Dnajc12, DnaJ homolog subfamily C member 12 in Mus musculus [Q9R022]

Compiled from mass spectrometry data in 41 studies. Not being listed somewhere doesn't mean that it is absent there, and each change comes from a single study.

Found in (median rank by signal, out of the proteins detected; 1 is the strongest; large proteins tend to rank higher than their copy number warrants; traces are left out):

  round spermatids	#940 of 7000 (1 study)
  spermatocytes	#1400 of 7000 (1 study)
  kidney tubules	#1900 of 6100 (2 studies)
  kidney	#2100 of 5700 (17 studies, middle half 1500 to 3000)
  spermatogonia	#2600 of 7300 (1 study)
  retina	#3000 of 6100 (2 studies, 2200 to 3700)
  olfactory bulb	#2400 of 3600 (1 study)
  pancreas	#3800 of 7400 (2 studies, 3700 to 4000)
  liver	#3700 of 6700 (6 studies, 1500 to 5600)
  glomerulus	#3600 of 6300 (3 studies, 2300 to 4600)
  brain	#4600 of 8600 (4 studies, 3100 to 5500)
  spinal cord	#4300 of 6900 (1 study)
  hypothalamus	#4400 of 6700 (2 studies, 3900 to 4900)
  thalamus	#5200 of 8800 (1 study)

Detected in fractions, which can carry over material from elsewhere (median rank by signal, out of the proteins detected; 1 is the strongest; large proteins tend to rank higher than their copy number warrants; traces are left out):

  kidney, nuclear extract	#880 of 7200 (1 study)

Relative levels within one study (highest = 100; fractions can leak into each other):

  kidney 100, brain 15, liver 14
  kidney 100, brain 10

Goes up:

  4 weeks vs 1 week of age [kidney of C57BL/6J mice]: 2.8x (n=10)
  hepatocyte Tsc1 knockout with RagA GTP vs wild type [livers of adult female mice after 24 h fasting]: 1.7x (n=4)
  C26 tumour-bearing cachexia vs PBS control, both vehicle-treated [liver of adult male CD2F1 mice]: 1.7x (n=4)
  early pachytene vs zygotene spermatocytes [sorted male germ cells from mouse testis]: 1.5x (n=3)

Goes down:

  sepsis-associated acute kidney injury vs sepsis without kidney injury, both 24 h after LPS [kidney of adult male C57BL/6 mice]: 1.8x (n=6)
  ischemia-reperfusion injury vs sham, both on control diet [kidney of male mice]: 1.9x (n=3)
  ischemia-reperfusion injury vs sham, both on methionine-deprived diet [kidney of male mice]: 1.7x (n=3)
  CDAHFD vs regular chow [liver of mice]: 1.7x (n=6)
  NPLC0393 vs no NPLC0393, both with CCl4 [liver of male C57BL/6 mice]: 1.4x (n=3)
  cerulein-induced acute pancreatitis vs sham [pancreas of mice]: 2x (n=6)
  24 h 2D culture of primary hepatocytes vs whole liver [primary hepatocytes isolated from liver of adult male C57BL/6NTac mice and 2D-cultured vs liver of adult male C57BL/6NTac mice]: 7.5x (n=8)

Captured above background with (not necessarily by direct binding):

  APEX2 labeling vs APEX2-negative control [streptavidin pull-downs from striatum of adult mice with APEX2 expressed in dopaminergic neurons]: quantified only in Str APEX2 (n=4)
  Anxa1-Cre APEX2 pull-down vs Cre-negative control, Lrrk2 G2019S vehicle [streptavidin pull-downs of APEX2-biotinylated proteins from the striatum of adult mice with Anxa1-Cre-targeted dopamine axons]: quantified only in G2019S vehicle (n=3)

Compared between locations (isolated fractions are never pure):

  kidney vs brain [Mus musculus]: 6.7x higher (n=2)
  kidney vs liver, ZT4 [Mus musculus nuclear extract]: 26x higher (n=3)
  kidney vs liver, ZT7 [Mus musculus nuclear extract]: 44x higher (n=3)
  kidney vs liver, ZT10 [Mus musculus nuclear extract]: 10x higher (n=3)